== Rattus norvegicus Tspan5 (Tetraspanin-5) ==

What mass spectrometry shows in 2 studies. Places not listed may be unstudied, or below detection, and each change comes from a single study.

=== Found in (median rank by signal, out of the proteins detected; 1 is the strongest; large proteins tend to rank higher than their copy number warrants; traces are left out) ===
- glomerulus	rank 3800 of 6200 (1 study)

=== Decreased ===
- membrane-enriched fraction of rat L6 myoblast cell line differentiated into myotubes | 1 day of differentiation vs undifferentiated myoblasts | 1.5× (n=3)
- membrane-enriched fraction of rat L6 myoblast cell line differentiated into myotubes | 3 days of differentiation vs undifferentiated myoblasts | 1.8× (n=3)
- membrane-enriched fraction of rat L6 myoblast cell line differentiated into myotubes | 7-day myotubes vs undifferentiated myoblasts | 2.3× (n=3)